## Mucl2 (Mucin-like protein 2) in Mus musculus

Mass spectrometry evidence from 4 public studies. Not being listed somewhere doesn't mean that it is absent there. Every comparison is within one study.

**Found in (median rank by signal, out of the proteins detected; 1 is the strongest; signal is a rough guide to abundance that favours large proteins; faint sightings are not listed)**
saliva [rank 22 of 2700 (1 study)]
submandibular gland [rank 71 of 3900 (1 study)]
tear fluid [rank 200 of 1300 (2 studies, 63 to 340)]

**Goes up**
tear fluid of C57BL/6 mice; female vs male, in young mice: 3-fold (n=9)
tear fluid of C57BL/6 mice; female vs male, in aged mice: 5.3-fold (n=9)

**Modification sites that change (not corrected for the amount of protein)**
T105 O-GalNAc glycosylation (P02815): submandibular gland of six-month-old male mice; Galnt3 knockout vs wild type: 1.9-fold lower (n=2)
T32 O-GalNAc glycosylation (P02815): submandibular gland of six-month-old female mice; Galnt3 knockout vs wild type: 2-fold lower (n=2)
T32 O-GalNAc glycosylation (P02815): submandibular gland of six-month-old male mice; Galnt3 knockout vs wild type: 1.8-fold lower (n=2)
T95 O-GalNAc glycosylation (P02815): submandibular gland of six-month-old female mice; Galnt3 knockout vs wild type: 3.5-fold lower (n=2)
T95 O-GalNAc glycosylation (P02815): submandibular gland of six-month-old male mice; Galnt3 knockout vs wild type: 10-fold lower (n=2)